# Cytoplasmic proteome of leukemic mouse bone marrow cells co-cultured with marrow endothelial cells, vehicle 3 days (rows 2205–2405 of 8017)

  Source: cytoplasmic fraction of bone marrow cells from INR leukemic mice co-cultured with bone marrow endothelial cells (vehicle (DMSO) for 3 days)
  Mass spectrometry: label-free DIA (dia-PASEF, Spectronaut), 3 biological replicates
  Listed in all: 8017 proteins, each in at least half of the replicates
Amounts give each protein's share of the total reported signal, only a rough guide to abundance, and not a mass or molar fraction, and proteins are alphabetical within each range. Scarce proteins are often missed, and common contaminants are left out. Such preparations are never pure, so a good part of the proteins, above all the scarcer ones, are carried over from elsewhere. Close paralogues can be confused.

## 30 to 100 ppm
  Acadvl (Very long-chain specific acyl-CoA dehydrogenase, mitochondrial) — known location: mitochondrion
  Acap2 (Arf-GAP with coiled-coil, ANK repeat and PH domain-containing protein 2) — known location: endosome membrane and cell membrane
  Acss2 (Acetyl-coenzyme A synthetase, cytoplasmic) — known location: cytoplasm and cytosol
  Ak6 (Adenylate kinase isoenzyme 6) — known location: cytoplasm and nucleus
  Ap1g2 (AP-1 complex subunit gamma-like 2) — known location: Golgi and cytoplasmic vesicle membrane
  Apip (Methylthioribulose-1-phosphate dehydratase) — known location: cytoplasm
  Arfip2 (Arfaptin-2) — known location: Golgi
  Arl1 (ADP-ribosylation factor-like protein 1) — known location: Golgi and membrane
  Ascc1 (Activating signal cointegrator 1 complex subunit 1) — known location: nucleus
  Ascc2 (Activating signal cointegrator 1 complex subunit 2) — known location: nucleus
  Atg4b (Cysteine protease ATG4B) — known location: cytoplasm and cytosol
  Atp6v0d1 (V-type proton ATPase subunit d 1) — known location: membrane and lysosome
  Atxn3 (Ataxin-3) — known location: nucleus and lysosome
  Bag3 (BAG family molecular chaperone regulator 3) — known location: nucleus and cytoplasm
  Baz2a (Bromodomain adjacent to zinc finger domain protein 2A) — known location: nucleus and nucleolus
  Bcas2 (Pre-mRNA-splicing factor SPF27) — known location: nucleus and nucleolus
  Bcl10 (B-cell lymphoma/leukemia 10) — known location: cytoplasm and membrane raft
  Bcr (Breakpoint cluster region protein) — known location: postsynaptic density and cell projection
  Bop1 (Ribosome biogenesis protein BOP1) — known location: nucleus and nucleolus
  C1qbp (Complement component 1 Q subcomponent-binding protein, mitochondrial) — known location: mitochondrion and nucleus
  Cavin2 (Caveolae-associated protein 2) — known location: cytoplasm and cytosol
  Cbx1 (Chromobox protein homolog 1) — known location: nucleus
  Ccdc22 (Coiled-coil domain-containing protein 22) — known location: endosome and cytoplasm
  Ccnd3 (G1/S-specific cyclin-D3) — known location: nucleus and cytoplasm
  Cd34 (Hematopoietic progenitor cell antigen CD34) — known location: membrane
  Cdh17 (Cadherin-17) — known location: cell membrane
  Cdk5 (Cyclin-dependent kinase 5) — known location: nucleus and cytoplasm
  Cep97 (Centrosomal protein of 97 kDa) — known location: cytoplasm and cytoskeleton
  Cetn2 (Centrin-2) — known location: cytoplasm and cytoskeleton
  Chd8 (Chromodomain-helicase-DNA-binding protein 8) — known location: nucleus
  Chmp2b (Charged multivesicular body protein 2b) — known location: cytoplasm and cytosol
  Clk3 (Dual specificity protein kinase CLK3) — known location: nucleus and cytoplasm
  Clp1 (Polyribonucleotide 5'-hydroxyl-kinase Clp1) — known location: nucleus
  Cnot6l (CCR4-NOT transcription complex subunit 6-like) — known location: cytoplasm and nucleus
  Cnot8 (CCR4-NOT transcription complex subunit 8) — known location: cytoplasm and nucleus
  Commd6 (COMM domain-containing protein 6) — known location: nucleus and cytoplasm
  Crmp1 (Dihydropyrimidinase-related protein 1) — known location: cytoplasm and cytoskeleton
  Cryl1 (Lambda-crystallin homolog) — known location: cytoplasm
  Ctc1 (CST complex subunit CTC1) — known location: nucleus and chromosome
  Cttn (Src substrate cortactin) — known location: cytoplasm and cytoskeleton
  Cyb5a (Cytochrome b5) — known location: endoplasmic reticulum and microsome membrane
  Cyth4 (Cytohesin-4) — known location: cell membrane
  Dcaf1 (DDB1- and CUL4-associated factor 1) — known location: cytoplasm and nucleus
  Dctd (Deoxycytidylate deaminase)
  Dlgap4 (Disks large-associated protein 4) — known location: membrane
  Dock5 (Dedicator of cytokinesis protein 5) — known location: cytoplasm and cell membrane
  Dpy30 (Protein dpy-30 homolog) — known location: nucleus and Golgi
  Dr1 (Protein Dr1) — known location: nucleus
  Echs1 (Enoyl-CoA hydratase, mitochondrial) — known location: mitochondrion
  Eefsec (Selenocysteine-specific elongation factor) — known location: cytoplasm and nucleus
  Ehbp1l1 (EH domain-binding protein 1-like protein 1) — known location: endosome and recycling endosome
  Eif1ad (Probable RNA-binding protein EIF1AD) — known location: nucleus
  Elp4 (Elongator complex protein 4) — known location: cytoplasm and nucleus
  Epb41l2 (Band 4.1-like protein 2) — known location: cytoplasm and cytoskeleton
  Erp44 (Endoplasmic reticulum resident protein 44) — known location: endoplasmic reticulum
  Etnk1 (Ethanolamine kinase 1) — known location: cytoplasm
  Exoc2 (Exocyst complex component 2) — known location: midbody and midbody ring
  Exoc3 (Exocyst complex component 3) — known location: cytoplasm and perinuclear region
  Exosc2 (Exosome complex component RRP4) — known location: cytoplasm and nucleus
  Exosc4 (Exosome complex component RRP41) — known location: cytoplasm and nucleus
  Fkbp2 (Peptidyl-prolyl cis-trans isomerase FKBP2) — known location: endoplasmic reticulum
  Foxk1 (Forkhead box protein K1) — known location: nucleus and cytoplasm
  Fxr2 (RNA-binding protein FXR2) — known location: cytoplasm and cytoplasmic ribonucleoprotein granule
  Gcc1 (GRIP and coiled-coil domain-containing protein 1) — known location: cytoplasm and Golgi
  Gins4 (DNA replication complex GINS protein SLD5) — known location: nucleus and chromosome
  Gipc1 (PDZ domain-containing protein GIPC1) — known location: cytoplasm and membrane
  Gpkow (G-patch domain and KOW motifs-containing protein) — known location: nucleus
  Haus5 (HAUS augmin-like complex subunit 5) — known location: cytoplasm and cytoskeleton
  Heatr5a (HEAT repeat-containing protein 5A)
  Hectd3 (E3 ubiquitin-protein ligase HECTD3) — known location: cytoplasm and perinuclear region
  Hells (Lymphocyte-specific helicase) — known location: nucleus
  Ikbkb (Inhibitor of nuclear factor kappa-B kinase subunit beta) — known location: cytoplasm and nucleus
  Ilf2 (Interleukin enhancer-binding factor 2) — known location: nucleus and nucleolus
  Ilvbl (2-hydroxyacyl-CoA lyase 2) — known location: endoplasmic reticulum
  Inpp1 (Inositol polyphosphate 1-phosphatase)
  Ints9 (Integrator complex subunit 9) — known location: nucleus and cytoplasm
  Ipo8 (Importin-8) — known location: cytoplasm and nucleus
  Itgal (Integrin alpha-L) — known location: cell membrane
  Itgb4 (Integrin beta-4) — known location: cell membrane and cell junction
  Itsn2 (Intersectin-2) — known location: cytoplasm
  Kif4 (Chromosome-associated kinesin KIF4) — known location: nucleus and chromosome
  Llph (Protein LLP homolog) — known location: nucleus and nucleolus
  Lmna (Prelamin-A/C) — known location: nucleus and nucleoplasm
  Lrba (Lipopolysaccharide-responsive and beige-like anchor protein) — known location: cell membrane and endoplasmic reticulum
  Lsm7 (U6 snRNA-associated Sm-like protein LSm7) — known location: nucleus
  Lyz2 (Lysozyme C-2) — known location: secreted
  Mad1l1 (Mitotic spindle assembly checkpoint protein MAD1) — known location: nucleus and chromosome
  Map4k1 (Mitogen-activated protein kinase kinase kinase kinase 1)
  Mark2 (Serine/threonine-protein kinase MARK2) — known location: cell membrane and lateral cell membrane
  Mdc1 (Mediator of DNA damage checkpoint protein 1) — known location: nucleus and chromosome
  Me2 (NAD-dependent malic enzyme, mitochondrial) — known location: mitochondrion
  Mea1 (Male-enhanced antigen 1)
  Med29 (Mediator of RNA polymerase II transcription subunit 29) — known location: nucleus
  Mettl1 (tRNA (guanine-N(7)-)-methyltransferase) — known location: nucleus
  Morf4l1 (Mortality factor 4-like protein 1) — known location: nucleus
  Morf4l2 (Mortality factor 4-like protein 2) — known location: nucleus
  Myo9b (Unconventional myosin-IXb) — known location: cytoplasm and cell cortex
  Nacc1 (Nucleus accumbens-associated protein 1) — known location: nucleus and cytoplasm
  Nanp (N-acylneuraminate-9-phosphatase)
  Nbn (Nibrin) — known location: nucleus and chromosome
  Ncor2 (Nuclear receptor corepressor 2) — known location: nucleus
  Ncstn (Nicastrin) — known location: membrane and cytoplasmic vesicle membrane
  Nedd4l (E3 ubiquitin-protein ligase NEDD4-like) — known location: cytoplasm and Golgi
  Nfkb2 (Nuclear factor NF-kappa-B p100 subunit) — known location: nucleus and cytoplasm
  Nit1 (Deaminated glutathione amidase) — known location: mitochondrion and cytoplasm
  Nln (Neurolysin, mitochondrial) — known location: mitochondrion and cytoplasm
  Nop2 (28S rRNA (cytosine-C(5))-methyltransferase) — known location: nucleus and nucleolus
  Nop9 (Nucleolar protein 9)
  Nsf (Vesicle-fusing ATPase) — known location: cytoplasm
  Nt5c3b (7-methylguanosine phosphate-specific 5'-nucleotidase) — known location: cytoplasm
  Nudt16 (U8 snoRNA-decapping enzyme) — known location: nucleus and nucleolus
  Nudt4 (Diphosphoinositol polyphosphate phosphohydrolase 2) — known location: cytoplasm
  Nup133 (Nuclear pore complex protein Nup133) — known location: nucleus and nuclear pore complex
  Pabpn1 (Polyadenylate-binding protein 2) — known location: cytoplasm and nucleus
  Paf1 (RNA polymerase II-associated factor 1 homolog) — known location: nucleus
  Pak1ip1 (p21-activated protein kinase-interacting protein 1) — known location: nucleus and nucleolus
  Pals2 (Protein PALS2) — known location: membrane
  Parp14 (Protein mono-ADP-ribosyltransferase PARP14) — known location: nucleus and cytoplasm
  Parp2 (Poly [ADP-ribose] polymerase 2) — known location: nucleus and chromosome
  Pctp (Phosphatidylcholine transfer protein) — known location: cytoplasm
  Pds5b (Sister chromatid cohesion protein PDS5 homolog B) — known location: nucleus
  Pik3c3 (Phosphatidylinositol 3-kinase catalytic subunit type 3) — known location: midbody and late endosome
  Pik3cg (Phosphatidylinositol 4,5-bisphosphate 3-kinase catalytic subunit gamma isoform) — known location: cytoplasm and cell membrane
  Pik3r6 (Phosphoinositide 3-kinase regulatory subunit 6) — known location: cytoplasm and cell membrane
  Pla2g15 (Lysosomal phospholipase A and acyltransferase) — known location: secreted and lysosome
  Pole3 (DNA polymerase epsilon subunit 3) — known location: nucleus
  Polr2h (DNA-directed RNA polymerases I, II, and III subunit RPABC3) — known location: nucleus and nucleolus
  Por (NADPH--cytochrome P450 reductase) — known location: endoplasmic reticulum
  Ppig (Peptidyl-prolyl cis-trans isomerase G) — known location: nucleus
  Ppil4 (Peptidyl-prolyl cis-trans isomerase-like 4) — known location: nucleus
  Ppp1r8 (Nuclear inhibitor of protein phosphatase 1) — known location: nucleus
  Ppp1r9b (Neurabin-2) — known location: cytoplasm and cytoskeleton
  Ppp4r1 (Serine/threonine-protein phosphatase 4 regulatory subunit 1)
  Ppp4r3b (Serine/threonine-protein phosphatase 4 regulatory subunit 3B) — known location: cytoplasm and cytoskeleton
  Ppt1 (Palmitoyl-protein thioesterase 1) — known location: lysosome and secreted
  Ppt2 (Lysosomal thioesterase PPT2) — known location: lysosome
  Prkag1 (5'-AMP-activated protein kinase subunit gamma-1)
  Prkca (Protein kinase C alpha type) — known location: cytoplasm and cell membrane
  Prpf3 (U4/U6 small nuclear ribonucleoprotein Prp3) — known location: nucleus
  Prpf39 (Pre-mRNA-processing factor 39) — known location: nucleus
  Psip1 (PC4 and SFRS1-interacting protein) — known location: nucleus
  Pspc1 (Paraspeckle component 1) — known location: nucleus and nucleolus
  Pstpip1 (Proline-serine-threonine phosphatase-interacting protein 1) — known location: cytoplasm and perinuclear region
  Pten (Phosphatidylinositol 3,4,5-trisphosphate 3-phosphatase and dual-specificity protein phosphatase PTEN) — known location: cytoplasm and nucleus
  Ptk2 (Focal adhesion kinase 1) — known location: cell junction and focal adhesion
  Ptpn2 (Tyrosine-protein phosphatase non-receptor type 2) — known location: endoplasmic reticulum and nucleus
  Pum2 (Pumilio homolog 2) — known location: cytoplasm and cytoplasmic granule
  Qsox1 (Sulfhydryl oxidase 1) — known location: Golgi and secreted
  Rab9a (Ras-related protein Rab-9A) — known location: cell membrane and endoplasmic reticulum
  Rassf4 (Ras association domain-containing protein 4)
  Rbm26 (RNA-binding protein 26)
  Rbm7 (RNA-binding protein 7) — known location: nucleus and nucleoplasm
  Rcc1 (Regulator of chromosome condensation) — known location: nucleus and chromosome
  Rel (Proto-oncogene c-Rel) — known location: nucleus
  Rfk (Riboflavin kinase) — known location: cytoplasm
  Rpp40 (Ribonuclease P protein subunit p40) — known location: nucleus and nucleolus
  Rtn3 (Reticulon-3) — known location: endoplasmic reticulum and Golgi
  Sap30bp (SAP30-binding protein) — known location: nucleus
  Scrn2 (Secernin-2)
  Sgk3 (Serine/threonine-protein kinase Sgk3) — known location: cytoplasmic vesicle and early endosome
  Sh3glb2 (Endophilin-B2) — known location: cytoplasm
  Shroom2 (Protein Shroom2) — known location: apical cell membrane and cell junction
  Sirt2 (NAD-dependent protein deacetylase sirtuin-2) — known location: nucleus and cytoplasm
  Slc16a3 (Monocarboxylate transporter 4) — known location: cell membrane and basolateral cell membrane
  Smap1 (Stromal membrane-associated protein 1) — known location: cell membrane
  Smarca5 (SWI/SNF-related matrix-associated actin-dependent regulator of chromatin subfamily A member 5) — known location: nucleus and chromosome
  Snap29 (Synaptosomal-associated protein 29) — known location: cytoplasm and Golgi
  Snf8 (Vacuolar-sorting protein SNF8) — known location: cytoplasm and endosome membrane
  Snrnp27 (U4/U6.U5 small nuclear ribonucleoprotein 27 kDa protein) — known location: nucleus
  Snrpf (Small nuclear ribonucleoprotein F) — known location: cytoplasm and cytosol
  Snx27 (Sorting nexin-27) — known location: early endosome membrane and cytoplasm
  Snx4 (Sorting nexin-4) — known location: early endosome and early endosome membrane
  Srsf4 (Serine/arginine-rich splicing factor 4) — known location: nucleus
  Ssu72 (RNA polymerase II subunit A C-terminal domain phosphatase SSU72) — known location: nucleus and cytoplasm
  Stard4 (StAR-related lipid transfer protein 4)
  Stk17b (Serine/threonine-protein kinase 17B) — known location: nucleus and cell membrane
  Synj1 (Synaptojanin-1) — known location: cytoplasm and perinuclear region
  Tax1bp1 (Tax1-binding protein 1 homolog) — known location: cytoplasm and mitochondrion
  Tax1bp3 (Tax1-binding protein 3) — known location: cytoplasm and nucleus
  Tbc1d22a (TBC1 domain family member 22A)
  Tbce (Tubulin-specific chaperone E) — known location: cytoplasm and cytoskeleton
  Tex10 (Testis-expressed protein 10) — known location: nucleus and nucleolus
  Timeless (Protein timeless homolog) — known location: nucleus and chromosome
  Trafd1 (TRAF-type zinc finger domain-containing protein 1)
  Trappc13 (Trafficking protein particle complex subunit 13)
  Trappc9 (Trafficking protein particle complex subunit 9) — known location: Golgi and endoplasmic reticulum
  Trim33 (E3 ubiquitin-protein ligase TRIM33) — known location: nucleus
  Trmt1 (tRNA (guanine(26)-N(2))-dimethyltransferase) — known location: mitochondrion and nucleus
  Ttc5 (Tetratricopeptide repeat protein 5) — known location: nucleus and cytoplasm
  Ubqln4 (Ubiquilin-4) — known location: nucleus and cytoplasm
  Ufm1 (Ubiquitin-fold modifier 1) — known location: nucleus and cytoplasm
  Upf2 (Regulator of nonsense transcripts 2) — known location: cytoplasm and perinuclear region
  Utp14a (U3 small nucleolar RNA-associated protein 14 homolog A) — known location: nucleus and nucleolus
  Uxt (Protein UXT) — known location: cytoplasm and nucleus
  Vps13a (Intermembrane lipid transfer protein VPS13A) — known location: mitochondrion and endoplasmic reticulum
  Vps4a (Vacuolar protein sorting-associated protein 4A) — known location: late endosome membrane and midbody
  Wdfy2 (WD repeat and FYVE domain-containing protein 2) — known location: endosome and early endosome
  Wdr26 (WD repeat-containing protein 26) — known location: cytoplasm and nucleus
  Wdr82 (WD repeat-containing protein 82) — known location: nucleus and chromosome
  Wwc2 (Protein WWC2) — known location: cytoplasm and cytosol
  Ythdf1 (YTH domain-containing family protein 1) — known location: cytoplasm and p-body